chico, Insulin receptor substrate 1 in Drosophila melanogaster [Q9XTN2]

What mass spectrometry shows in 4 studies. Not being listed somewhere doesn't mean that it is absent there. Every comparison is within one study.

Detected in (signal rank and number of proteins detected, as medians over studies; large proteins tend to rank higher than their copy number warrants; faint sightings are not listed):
larva: rank 2900 of 5000 (1 study)
prepupa: rank 3400 of 6900 (1 study)

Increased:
Fl(2)d knockdown vs lacZ control knockdown — Drosophila S2R+ cells — 1.7x (n=4)
Virilizer knockdown vs lacZ control knockdown — Drosophila S2R+ cells — 1.8x (n=4)

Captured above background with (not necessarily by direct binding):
cytosolic V5-TurboID vs lacZ without TurboID — NeutrAvidin pull-downs of biotinylated proteins from fat body of Drosophila melanogaster larvae 6 h after wing imaginal disc ablation — quantified only in cytosolic V5-TurboID (n=3)
formaldehyde crosslinked vs non-crosslinked — oligo-dT polyA+ RNA pull-downs from Drosophila S2 cells — 5.2x (n=3)